Rat heart 15 days after myocardial infarction compared with sham-operated hearts

Myocardial infarction was induced surgically in rats, and control rats received a sham operation without coronary occlusion. Whole heart tissue was collected 15 days after surgery and compared by label-free proteomics. By this stage the infarct is being replaced by collagen-rich scar tissue, and the surviving myocardium is remodelling.

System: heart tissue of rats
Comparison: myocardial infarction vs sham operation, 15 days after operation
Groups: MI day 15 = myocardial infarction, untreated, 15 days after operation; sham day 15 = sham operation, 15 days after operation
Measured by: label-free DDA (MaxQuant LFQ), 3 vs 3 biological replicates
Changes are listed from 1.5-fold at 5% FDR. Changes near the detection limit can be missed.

Of 953 proteins tested, 133 were higher and 72 lower in “MI day 15” than in “sham day 15”.

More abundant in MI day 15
Biglycan (Bgn): 9.5-fold, 3/3 agree; Nebulin-related anchoring protein (Nrap): 7.2-fold, 3/3 agree; Haptoglobin (Hp): 6.8-fold, 3/3 agree; Flna: 6.6-fold, 3/3 agree; Myosin-7 (Myh7): 4-fold, 3/3 agree; Fibrillin-1 (Fbn1): 3.8-fold, 3/3 agree; Purine nucleoside phosphorylase (Pnp): 3.7-fold, 3/3 agree; Laminin subunit alpha-5 (Lama5): 3.7-fold, 3/3 agree; Transgelin (Tagln): 3.4-fold, 3/3 agree; Fibulin-5 (Fbln5): 3.4-fold, 3/3 agree; Vimentin (Vim): 3.2-fold, 3/3 agree; Mimecan (Ogn): 3.2-fold, 3/3 agree; Annexin A1 (Anxa1): 3.1-fold, 3/3 agree; Alpha-actinin-1 (Actn1): 3.1-fold, 3/3 agree; Reticulon-4 (Rtn4): 3-fold, 3/3 agree; Dermatopontin (Dpt): 3-fold, 3/3 agree; Fibronectin (Fn1): 2.8-fold, 3/3 agree; Protein-glutamine gamma-glutamyltransferase 2 (Tgm2): 2.8-fold, 3/3 agree; Pyruvate kinase (A0A0G2JVG3): 2.7-fold, 3/3 agree; Collagen alpha-1(I) chain (Col1a1): 2.7-fold, 3/3 agree.
Serpin H1 (Serpinh1): 2.6-fold, 3/3 agree; Lumican (Lum): 2.6-fold, 3/3 agree; Thioredoxin domain-containing protein 5 (Txndc5): 2.6-fold, 3/3 agree; Protein disulfide-isomerase (P4hb): 2.6-fold, 3/3 agree; Complement component C9 (C9): 2.6-fold, 3/3 agree; Aldo-keto reductase family 1 member A1 (Akr1a1): 2.5-fold, 3/3 agree; Annexin A2 (Anxa2): 2.5-fold, 3/3 agree; Guanine deaminase (Gda): 2.5-fold, 3/3 agree; AP-2 complex subunit beta (Ap2b1): 2.5-fold, 3/3 agree; Myosin light polypeptide 6 (Myl6): 2.5-fold, 3/3 agree; Four and a half LIM domains protein 1 (Fhl1): 2.3-fold, 3/3 agree; Myosin regulatory light polypeptide 9 (Myl9): 2.3-fold, 3/3 agree; Alpha-actinin-4 (Actn4): 2.3-fold, 3/3 agree; Endoplasmin (Hsp90b1): 2.2-fold, 3/3 agree; Elongation factor 1-alpha 1 (Eef1a1): 2.2-fold, 3/3 agree; Myosin-9 (Myh9): 2.2-fold, 3/3 agree; Collagen alpha-2(I) chain (Col1a2): 2.2-fold, 3/3 agree; Transgelin-2 (Tagln2): 2.2-fold, 3/3 agree; Dolichyl-diphosphooligosaccharide--protein glycosyltransferase subunit 1 (Rpn1): 2.2-fold, 3/3 agree; Macrophage-capping protein (Capg): 2.2-fold, 3/3 agree.
Clathrin light chain B (Cltb): 2.1-fold, 3/3 agree; A0A0G2K8K0: 2.1-fold, 3/3 agree; Annexin A4 (Anxa4): 2.1-fold, 3/3 agree; Protein disulfide-isomerase A3 (Pdia3): 2.1-fold, 3/3 agree; Prothymosin alpha (Ptma): 2.1-fold, 3/3 agree; Myosin regulatory light chain RLC-A (Rlc-a): 2-fold, 3/3 agree; Ceruloplasmin (Cp): 2-fold, 3/3 agree; Peptidyl-prolyl cis-trans isomerase B (Ppib): 2-fold, 3/3 agree; Heat shock protein beta-2 (Hspb2): 2-fold, 3/3 agree; Vitronectin (Vtn): 2-fold, 3/3 agree; Septin-7 (Septin7): 2-fold, 3/3 agree; Tubulin beta-5 chain (Tubb5): 2-fold, 3/3 agree; Annexin A5 (Anxa5): 2-fold, 3/3 agree; Calreticulin (Calr): 2-fold, 3/3 agree; Protein disulfide-isomerase A6 (Pdia6): 2-fold, 3/3 agree; Heat shock protein HSP 90-alpha (Hsp90aa1): 2-fold, 3/3 agree; Tropomyosin alpha-4 chain (Tpm4): 1.9-fold, 3/3 agree; LOC683667 protein (Sri): 1.9-fold, 3/3 agree; Destrin (Dstn): 1.9-fold, 3/3 agree; Glutathione peroxidase 3 (Gpx3): 1.9-fold, 3/3 agree.
Adenosylhomocysteinase (Ahcy): 1.9-fold, 3/3 agree; Xanthine dehydrogenase/oxidase (Xdh): 1.9-fold, 3/3 agree; Cysteine and glycine-rich protein 3 (Csrp3): 1.9-fold, 3/3 agree; Actin, cytoplasmic 1 (Actb): 1.9-fold, 3/3 agree; Hemopexin (Hpx): 1.9-fold, 3/3 agree; Prelamin-A/C (Lmna): 1.9-fold, 3/3 agree; Profilin-1 (Pfn1): 1.9-fold, 3/3 agree; Clusterin (Clu): 1.8-fold, 3/3 agree; Myristoylated alanine-rich C-kinase substrate (Marcks): 1.8-fold, 3/3 agree; Cysteine-rich protein 1 (Crip1): 1.8-fold, 2/2 agree; PDZ and LIM domain protein 1 (Pdlim1): 1.8-fold, 3/3 agree; Peptidyl-prolyl cis-trans isomerase FKBP1A (Fkbp1a): 1.8-fold, 3/3 agree; Transforming growth factor-beta-induced protein ig-h3 (Tgfbi): 1.8-fold, 3/3 agree; Filamin-C (Flnc): 1.8-fold, 3/3 agree; T-complex protein 1 subunit zeta (Cct6a): 1.7-fold, 3/3 agree; Collagen type VI alpha 2 chain (Col6a2): 1.7-fold, 3/3 agree; Dolichyl-diphosphooligosaccharide--protein glycosyltransferase subunit 2 (Rpn2): 1.7-fold, 3/3 agree; Histone H1.5 (H1-5): 1.7-fold, 3/3 agree; Kelch-like protein 41 (Klhl41): 1.7-fold, 3/3 agree; Decorin (Dcn): 1.7-fold, 3/3 agree.
Nucleophosmin (Npm1): 1.7-fold, 3/3 agree; 14-3-3 protein theta (Ywhaq): 1.7-fold, 3/3 agree; Peptidyl-prolyl cis-trans isomerase A (Ppia): 1.7-fold, 3/3 agree; Collagen alpha-1(VI) chain (Col6a1): 1.7-fold, 3/3 agree; Alpha-centractin (Actr1a): 1.7-fold, 3/3 agree; Heterogeneous nuclear ribonucleoprotein L (Hnrnpl): 1.7-fold, 3/3 agree; Tubulin alpha-1B chain (Tuba1b): 1.6-fold, 3/3 agree; EH-domain containing 4 (Ehd4): 1.6-fold, 3/3 agree; Sorbin and SH3 domain-containing protein 2 (Sorbs2): 1.6-fold, 3/3 agree; Clathrin heavy chain 1 (Cltc): 1.6-fold, 3/3 agree; Microtubule-associated protein 4 (Map4): 1.6-fold, 3/3 agree; Synaptopodin 2-like (Synpo2l): 1.6-fold, 3/3 agree; Dihydropyrimidinase-related protein 2 (Dpysl2): 1.6-fold, 3/3 agree; AHNAK nucleoprotein (Ahnak): 1.6-fold, 3/3 agree; Gelsolin (Gsn): 1.6-fold, 3/3 agree; Pantetheinase (Vnn1): 1.6-fold, 3/3 agree; Phosphoglycerate mutase 1 (Pgam1): 1.6-fold, 3/3 agree; Talin 1 (Tln1): 1.6-fold, 3/3 agree; Sarcolemmal membrane-associated protein (Slmap): 1.6-fold, 3/3 agree; Chloride intracellular channel protein 4 (Clic4): 1.6-fold, 3/3 agree.
Small ribosomal subunit protein uS9 (Rps16): 1.6-fold, 3/3 agree; Heat shock protein beta-1 (Hspb1): 1.6-fold, 3/3 agree; Small ribosomal subunit protein uS15 (Rps13): 1.6-fold, 3/3 agree; Actin, alpha skeletal muscle (Acta1): 1.6-fold, 3/3 agree; Histone H2A.J (H2aj/H2ac25): 1.5-fold, 3/3 agree; Large ribosomal subunit protein P2 (Rplp2): 1.5-fold, 3/3 agree; GTP-binding nuclear protein Ran (Ran/Rasl2-9): 1.5-fold, 3/3 agree; Actin-related protein 3 (Actr3): 1.5-fold, 3/3 agree; Large ribosomal subunit protein uL11 (Rpl12): 1.5-fold, 3/3 agree; Dual specificity protein phosphatase (Dusp3): 1.5-fold, 3/3 agree; Vitamin D-binding protein (Gc): 1.5-fold, 3/3 agree; Dynactin subunit 2 (Dctn2): 1.5-fold, 3/3 agree; Small ribosomal subunit protein uS11 (Rps14): 1.5-fold, 3/3 agree; Large ribosomal subunit protein eL20 (Rpl18a): 1.5-fold, 3/3 agree; Cytochrome b5 (Cyb5a): 1.5-fold, 3/3 agree.

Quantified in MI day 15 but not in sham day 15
Myosin-10 (Myh10): 3/3 replicates; Xin actin-binding repeat containing 2 (Xirp2): 3/3 replicates; Microfibril associated protein 5 (Mfap5): 3/3 replicates; Plastin-3 (Pls3): 3/3 replicates; Alpha-1-acid glycoprotein (Orm1): 3/3 replicates; Dihydropyrimidinase-related protein 3 (Dpysl3): 3/3 replicates; Collagen type XVIII alpha 1 chain (Col18a1): 3/3 replicates; Staphylococcal nuclease domain-containing protein 1 (Snd1): 3/3 replicates; Non-muscle caldesmon (Cald1): 3/3 replicates; Vesicle-trafficking protein SEC22b (Sec22b): 3/3 replicates; Cd99 protein (Cd99): 3/3 replicates; Dolichyl-diphosphooligosaccharide--protein glycosyltransferase 48 kDa subunit (Ddost): 3/3 replicates; Large ribosomal subunit protein uL3 (Rpl3): 3/3 replicates.
Elastin microfibril interfacer 1 (Emilin1): 3/3 replicates; Synaptic vesicle membrane protein VAT-1 homolog (Vat1): 3/3 replicates; Guanine nucleotide-binding protein G(o) subunit alpha (Gnao1): 3/3 replicates; Microtubule-associated protein 1A (Map1a): 3/3 replicates; Protein transport protein SEC23 (Sec23a): 3/3 replicates.

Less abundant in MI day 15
Adenylosuccinate synthetase isozyme 1 (Adssl1): 2.9-fold, 3/3 agree; Carnitine O-acetyltransferase (Crat): 2.8-fold, 3/3 agree; ADP-ribose glycohydrolase MACROD1 (Macrod1): 2.5-fold, 3/3 agree; Nascent polypeptide associated complex subunit alpha (Naca): 2.2-fold, 3/3 agree; Beta-enolase (Eno3): 2.1-fold, 3/3 agree; L-2-hydroxyglutarate dehydrogenase, mitochondrial (L2hgdh): 2.1-fold, 2/2 agree; 3-ketoacyl-CoA thiolase, mitochondrial (Acaa2): 2-fold, 3/3 agree; Perilipin 4 (Plin4): 2-fold, 3/3 agree; Acyl-CoA synthetase family member 3 (Acsf3): 2-fold, 2/2 agree; Ubiquinone biosynthesis protein COQ9, mitochondrial (Coq9): 2-fold, 3/3 agree; 2,4-dienoyl-CoA reductase [(3E)-enoyl-CoA-producing], mitochondrial (Decr1): 2-fold, 3/3 agree; Acyl-coenzyme A thioesterase 2, mitochondrial (Acot2/Acot1): 1.9-fold, 3/3 agree; Atypical kinase COQ8A, mitochondrial (Coq8a): 1.9-fold, 3/3 agree; Mitochondrial carnitine/acylcarnitine carrier protein (Slc25a20): 1.9-fold, 3/3 agree; Hydroxyacyl-coenzyme A dehydrogenase, mitochondrial (Hadh): 1.9-fold, 3/3 agree; Fatty acid-binding protein, heart (Fabp3): 1.8-fold, 3/3 agree; NADPH-dependent 3-demethoxyubiquinone 3-hydroxylase, mitochondrial (Coq7): 1.8-fold, 3/3 agree; Medium-chain specific acyl-CoA dehydrogenase, mitochondrial (Acadm): 1.8-fold, 3/3 agree; Prostaglandin E synthase 2 (Ptges2): 1.8-fold, 3/3 agree; Delta(3,5)-Delta(2,4)-dienoyl-CoA isomerase, mitochondrial (Ech1): 1.7-fold, 3/3 agree; Hedgehog acyltransferase-like (Hhatl): 1.7-fold, 3/3 agree; Succinyl-CoA ligase subunit beta (Suclg2): 1.7-fold, 3/3 agree; Medium-chain acyl-CoA ligase ACSF2, mitochondrial (Acsf2): 1.7-fold, 3/3 agree; Myosin light chain kinase 3 (Mylk3): 1.7-fold, 3/3 agree.
Long-chain-fatty-acid--CoA ligase 1 (Acsl1): 1.7-fold, 3/3 agree; Enoyl-CoA delta isomerase 1, mitochondrial (Eci1): 1.7-fold, 3/3 agree; Trifunctional enzyme subunit alpha, mitochondrial (Hadha): 1.7-fold, 3/3 agree; Tensin 1 (Tns1): 1.7-fold, 3/3 agree; Methanethiol oxidase (Selenbp1): 1.7-fold, 3/3 agree; Short-chain specific acyl-CoA dehydrogenase, mitochondrial (Acads): 1.7-fold, 3/3 agree; UTP--glucose-1-phosphate uridylyltransferase (Ugp2): 1.6-fold, 3/3 agree; Myosin-3 (Myh3): 1.6-fold, 2/2 agree; NADH-cytochrome b5 reductase 1 (Cyb5r1): 1.6-fold, 3/3 agree; Dehydrogenase/reductase SDR family member 4 (Dhrs4): 1.6-fold, 3/3 agree; [Pyruvate dehydrogenase (acetyl-transferring)] kinase isozyme 1, mitochondrial (Pdk1): 1.6-fold, 3/3 agree; Glutathione S-transferase kappa 1 (Gstk1): 1.6-fold, 3/3 agree; Kynurenine--oxoglutarate transaminase 3 (Kyat3): 1.6-fold, 3/3 agree; Aspartate aminotransferase, cytoplasmic (Got1): 1.6-fold, 3/3 agree; NADH dehydrogenase [ubiquinone] iron-sulfur protein 6, mitochondrial (Ndufs6): 1.6-fold, 3/3 agree; Creatine kinase M-type (Ckm): 1.6-fold, 3/3 agree; Cytochrome c oxidase subunit 2 (Mt-co2): 1.6-fold, 3/3 agree; Very long-chain specific acyl-CoA dehydrogenase, mitochondrial (Acadvl): 1.6-fold, 3/3 agree; Ubiquinone biosynthesis monooxygenase COQ6, mitochondrial (Coq6): 1.6-fold, 3/3 agree; Platelet glycoprotein 4 (Cd36): 1.6-fold, 3/3 agree; Histidine triad nucleotide binding protein 2 (Hint2): 1.6-fold, 2/2 agree; Sodium/potassium-transporting ATPase subunit beta-1 (Atp1b1): 1.6-fold, 3/3 agree; Tmem65: 1.6-fold, 3/3 agree; NADH-ubiquinone oxidoreductase chain 5 (Mt-nd5): 1.6-fold, 3/3 agree.
Succinate--CoA ligase [ADP/GDP-forming] subunit alpha, mitochondrial (Suclg1): 1.6-fold, 3/3 agree; Creatine kinase S-type, mitochondrial (Ckmt2): 1.6-fold, 3/3 agree; Hydroxysteroid dehydrogenase-like protein 2 (Hsdl2): 1.6-fold, 3/3 agree; Aflatoxin B1 aldehyde reductase member 2 (Akr7a2): 1.6-fold, 3/3 agree; Beta-sarcoglycan (Sgcb): 1.6-fold, 3/3 agree; Thioredoxin reductase 2, mitochondrial (Txnrd2): 1.5-fold, 3/3 agree; A0A0G2JVQ1: 1.5-fold, 3/3 agree; NADH dehydrogenase [ubiquinone] 1 beta subcomplex subunit 4 (Ndufb4): 1.5-fold, 3/3 agree; Methylmalonyl-CoA mutase, mitochondrial (Mmut): 1.5-fold, 3/3 agree; Succinate dehydrogenase [ubiquinone] cytochrome b small subunit, mitochondrial (Sdhd): 1.5-fold, 2/2 agree; Citramalyl-CoA lyase, mitochondrial (Clybl): 1.5-fold, 3/3 agree; Isovaleryl-CoA dehydrogenase, mitochondrial (Ivd): 1.5-fold, 3/3 agree; NADH dehydrogenase [ubiquinone] 1 subunit C2 (Ndufc2): 1.5-fold, 3/3 agree; NADH dehydrogenase [ubiquinone] 1 alpha subcomplex subunit 13 (Ndufa13): 1.5-fold, 3/3 agree; Oxaloacetate tautomerase Fahd2a, mitochondrial (Fahd2a): 1.5-fold, 3/3 agree; Mitochondrial 2-oxoglutarate/malate carrier protein (Slc25a11): 1.5-fold, 3/3 agree; Branched-chain-amino-acid aminotransferase, mitochondrial (Bcat2): 1.5-fold, 3/3 agree; Sarcalumenin (Srl): 1.5-fold, 3/3 agree; Talin 2 (Tln2): 1.5-fold, 3/3 agree; Malonyl-CoA decarboxylase, mitochondrial (Mlycd): 1.5-fold, 3/3 agree; Histidine rich calcium binding protein (Hrc): 1.5-fold, 3/3 agree; ATP-dependent 6-phosphofructokinase, muscle type (Pfkm): 1.5-fold, 3/3 agree; Carnitine O-palmitoyltransferase 2, mitochondrial (Cpt2): 1.5-fold, 3/3 agree; Methylmalonate-semialdehyde/malonate-semialdehyde dehydrogenase [acylating], mitochondrial (Aldh6a1): 1.5-fold, 3/3 agree.

Many of the proteins raised after infarction belong to the extracellular matrix and to fibroblast and myofibroblast activity: biglycan, lumican, mimecan, dermatopontin, fibronectin, type I collagen, fibrillin-1 and Serpin H1, along with vimentin and transgelin. This is the expected signature of scar formation. Proteins of fatty acid uptake and mitochondrial beta-oxidation (Cd36, Slc25a20, Acsl1, Acadm, Hadha, Hadh, Fabp3) are lower, and β-myosin (Myh7) is raised, consistent with the metabolic shift and fetal gene reactivation of the failing heart. Part of the change may reflect how much scar each tissue sample contained.